Mus musculus Crlf1 (Cytokine receptor-like factor 1)

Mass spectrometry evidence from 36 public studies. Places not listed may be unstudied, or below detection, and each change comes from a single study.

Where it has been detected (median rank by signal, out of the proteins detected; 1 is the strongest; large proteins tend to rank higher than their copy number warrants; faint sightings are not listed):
fibroblasts  #1300 of 7900 (1 study)
tenocytes  #1200 of 6200 (1 study)
pericytes  #1800 of 5000 (1 study)
embryonic fibroblasts  #2000 of 6600 (14 studies, middle half 1600 to 3000)
CLU177 cells  #2000 of 4100 (1 study)
C2C12 cells  #3100 of 7200 (1 study)
Hepa 1-6 cells  #2800 of 4500 (1 study)
spinal cord neural stem cells  #3100 of 5400 (1 study)
calvarial osteoblasts  #3000 of 4800 (1 study)
spinal cord stem cell cultures  #3800 of 7700 (1 study)
C2C12 myotubes  #3400 of 5400 (2 studies, 2600 to 4200)
NIH-3T3 cells  #3600 of 5800 (2 studies, 3300 to 3800)
MH22a cells  #4100 of 6300 (1 study)
primary neurons  #5300 of 9200 (1 study)

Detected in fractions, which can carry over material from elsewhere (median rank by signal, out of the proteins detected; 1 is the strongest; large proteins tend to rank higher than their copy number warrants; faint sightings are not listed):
dermal fibroblasts, extracellular matrix  #39 of 250 (1 study)
C2C12 myotubes, culture medium  #360 of 1200 (1 study)

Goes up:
low-quality vs standard-quality feeder layer, medium at 16 h, in conditioned medium of lethally irradiated mouse 3T3-J2 fibroblast feeder cells: 2.4-fold (n=3)
50 nM rapamycin (40 h) vs DMSO in Ctu1 knockout cells, in mouse EPP2 pancreatic cancer cells with doxycycline-induced Cas9: 2-fold (n=5)
bleomycin-induced fibrosis at day 28 vs healthy day 0, in lung tissue of mice: 3.5-fold (n=4)
spared nerve injury vs sham surgery, 7 days after, in sciatic nerve of 12-week-old male mice: quantified only in male 12w SNI d7 (n=6)

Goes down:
oxaliplatin (50 uM, 48 h) vs vehicle, in cultured dorsal root ganglion explants of adult wild-type mice: 4-fold (n=4)
oxaliplatin (25 uM, 48 h) vs vehicle, in cultured dorsal root ganglion explants of adult wild-type mice: 3.7-fold (n=4)
day 3 vs day 0 of reprogramming, wild-type, in mouse embryonic fibroblasts and early iPSC colonies during reprogramming with Yamanaka factors: 5.8-fold (n=3)
day 3 vs day 0 of reprogramming, CYLD-deficient, in mouse embryonic fibroblasts and early iPSC colonies during reprogramming with Yamanaka factors: 3.3-fold (n=3)
day 3 vs day 1 after plating, wild-type Erk1, in NIH3T3 mouse fibroblast stable clones expressing human Erk1: 4-fold (n=3)

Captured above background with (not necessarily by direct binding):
Twinkle-APEX2 vs empty vector, in APEX2 proximity-labelling streptavidin pull-downs from mouse C2C12 myoblasts: quantified only in Twinkle-APEX2 (n=3)